## Ixodes ricinus V5GZA5 (60S acidic ribosomal protein P2)

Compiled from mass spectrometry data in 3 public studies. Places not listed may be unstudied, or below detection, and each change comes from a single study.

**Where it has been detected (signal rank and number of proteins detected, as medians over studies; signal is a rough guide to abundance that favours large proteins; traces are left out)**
eggs | no. 48 of 210 (1 study)
midgut | no. 78 of 310 (2 studies, 25 to 130)

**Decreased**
arginine kinase RNAi knockdown vs GFP control RNAi — egg clutches of Ixodes ricinus females — 6.6× (n=3)